ZNF490 – Zinc finger protein 490 in Homo sapiens

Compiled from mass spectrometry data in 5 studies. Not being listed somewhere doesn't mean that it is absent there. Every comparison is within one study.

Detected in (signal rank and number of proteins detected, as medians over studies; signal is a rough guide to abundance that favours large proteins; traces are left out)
- Merkel cell carcinoma xenograft tumor (Homo sapiens with Mus musculus) [#6600 of 11000 (1 study)]

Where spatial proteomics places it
- nucleus [NCI-H1975 cells, NCI-H2009 cells, NCI-H727 cells]

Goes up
- human BT-20 breast cancer cells | CD44 siRNA knockdown vs control | 1.5-fold (n=3)
- human KOLF2.1J iPSCs differentiated into neurons in culture | day 10 of neuronal differentiation vs undifferentiated iPSCs | 2.3-fold (n=5)
- human KOLF2.1J iPSCs differentiated into neurons in culture | day 14 of neuronal differentiation vs undifferentiated iPSCs | 2.8-fold (n=5)
- human KOLF2.1J iPSCs differentiated into neurons in culture | day 21 of neuronal differentiation vs undifferentiated iPSCs | 2.7-fold (n=5)

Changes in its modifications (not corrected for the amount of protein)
- S5 phosphorylation (Q9ULM2): human BT-474 cells | 10% serum (10 min) vs untreated | 12-fold higher (n=4)